## Pre-mRNA-splicing factor 38A (PRPF38A) in Gallus gallus [E1C6A8]

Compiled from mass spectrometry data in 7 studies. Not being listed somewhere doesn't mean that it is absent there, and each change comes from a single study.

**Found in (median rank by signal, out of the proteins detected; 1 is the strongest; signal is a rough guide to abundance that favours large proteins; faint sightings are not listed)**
  midbrain; #1400 of 5800 (1 study)
  chondrogenic micromass culture; #1600 of 5900 (1 study)
  DT40 cells; #1800 of 5100 (2 studies, 1800 to 1900)
  bursa of Fabricius (Gallus gallus with Reticuloendotheliosis virus); #2200 of 5600 (1 study)
  brain; #2300 of 6300 (1 study)
  liver; #3300 of 5300 (1 study)

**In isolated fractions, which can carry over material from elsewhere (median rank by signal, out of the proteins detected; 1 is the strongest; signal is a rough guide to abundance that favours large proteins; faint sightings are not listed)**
  DT40 cells, chromatin; #330 of 4200 (1 study)